## Ddx11 (ATP-dependent DNA helicase DDX11) in Mus musculus [Q6AXC6]

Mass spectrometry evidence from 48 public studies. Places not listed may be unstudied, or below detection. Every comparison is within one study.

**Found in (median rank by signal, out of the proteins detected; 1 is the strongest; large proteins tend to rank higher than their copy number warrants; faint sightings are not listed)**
oocytes — no. 1300 of 3700 (1 study)
ML-1 cells — no. 2400 of 7100 (1 study)
full-grown oocytes — no. 1900 of 4200 (1 study)
embryo — no. 2300 of 5400 (2 studies, 1900 to 2800)
spermatogonia — no. 2500 of 5900 (2 studies, 1500 to 3400)
MII oocytes — no. 2500 of 5200 (2 studies, 2300 to 2700)
late 1-cell embryo — no. 2600 of 5200 (2 studies, 2400 to 2900)
Th2 cells — no. 3100 of 7200 (1 study)
somites — no. 3300 of 7500 (1 study)
mini-oocytes — no. 2900 of 6000 (1 study)
head — no. 3100 of 5800 (1 study)
anterior presomitic mesoderm — no. 3600 of 7500 (1 study)
blood progenitor cells — no. 3800 of 8300 (1 study)
IMG microglial cells — no. 3700 of 7800 (2 studies, 3000 to 4500)
embryonic stem cells — no. 3400 of 6200 (10 studies, middle half 3000 to 3500)
naive CD4+ T cells — no. 3000 of 4500 (1 study)
pluripotent stem cells — no. 3700 of 7000 (1 study)
posterior presomitic mesoderm — no. 3900 of 7400 (1 study)
late 2-cell embryo — no. 3300 of 5200 (2 studies, 2900 to 3600)
embryonic fibroblasts — no. 4000 of 7300 (2 studies, 3000 to 5000)
B cells — no. 4000 of 7500 (1 study)
CGR8 cells — no. 3800 of 6000 (1 study)
primary myoblasts — no. 3900 of 6000 (1 study)
muscle stem cells — no. 4200 of 6900 (1 study)
CD8+ T cells — no. 4300 of 7100 (2 studies, 3300 to 5200)
bone marrow — no. 4100 of 6200 (1 study)
spermatocytes — no. 4500 of 7000 (1 study)
bone marrow inflammatory monocytes — no. 4500 of 6700 (1 study)
CD4+ T cells — no. 4800 of 7100 (1 study)
B16-F10 cells — no. 4900 of 7400 (1 study)
Hepa 1-6 cells — no. 5100 of 7800 (1 study)
thymus — no. 5300 of 8000 (1 study)
embryo head — no. 5100 of 7400 (1 study)

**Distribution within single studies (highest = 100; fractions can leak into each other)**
fractions of neural stem cells: whole 100, cytosol 81, nucleus 48

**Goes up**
CD8+ T cells from wild-type mice | CD3/CD28 stimulation for 48 h vs not stimulated, Foxk1 knockout | 2.1-fold (n=4)
oocytes isolated from mouse ovaries | postnatal day 5 vs day 2 | 6.5-fold (n=6)

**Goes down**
mouse Ba/F3 cells expressing FLT3-ITD with the insertion in the juxtamembrane domain | quizartinib (24 h) vs untreated | 1.5-fold (n=4)
cytoplasmic fraction of bone marrow cells from INR leukemic mice co-cultured with bone marrow endothelial cells | Compound 27 Elovl1 inhibitor (5 days) vs vehicle | 1.7-fold (n=3)
mouse EPP2 pancreatic cancer cells with doxycycline-induced Cas9 | Ctu1 knockout vs control, both with 50 nM rapamycin | 2-fold (n=5)
mouse EPP2 pancreatic cancer cells with doxycycline-induced Cas9 | Elp3 knockout vs control, both with 50 nM rapamycin | 2.1-fold (n=5)
mouse EPP2 pancreatic cancer cells with doxycycline-induced Cas9 | 50 nM rapamycin (40 h) vs DMSO in Ctu1 knockout cells | 2.1-fold (n=5)
mouse EPP2 pancreatic cancer cells with doxycycline-induced Cas9 | 50 nM rapamycin (40 h) vs DMSO in Elp3 knockout cells | 2.1-fold (n=5)
mouse Hepa1-6 hepatoma cells | 6-AN/Cys@ZIF-8 (24 h) vs untreated | 2.2-fold (n=4)
mouse oocytes and preimplantation embryos | late 2-cell embryo vs late 1-cell embryo | 1.5-fold (n=3)
allograft tumors of mouse melanoma cells grown in C57BL/6 mice | Ndufs4 knockout vs non-targeting control | 1.3-fold (n=4)
oocyte-like cells (mini-oocytes) induced in culture from mouse embryonic stem cells vs fully grown oocytes collected from ovaries of mice | 4F mini-oocytes (day 21) vs in vivo fully grown oocytes | 2.2-fold (n=3)
oocyte-like cells (mini-oocytes) induced in culture from mouse embryonic stem cells vs fully grown oocytes collected from ovaries of mice | 8F mini-oocytes (day 21) vs in vivo fully grown oocytes | 2.1-fold (n=3)
oocytes isolated from mouse ovaries | postnatal day 15 vs day 10 | 4-fold (n=6)
RAW264.7-Dox-Cas9 mouse macrophage cells with Cas9 induced by doxycycline | LPS vs untreated, in ROSA control knockout cells | 2.4-fold (n=3)
sorted male germ cells from mouse testis | zygotene vs leptotene spermatocytes | 1.8-fold (n=3)

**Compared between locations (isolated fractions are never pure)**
mouse neural stem cells | nucleus vs whole cell input | 1.9-fold lower (n=4)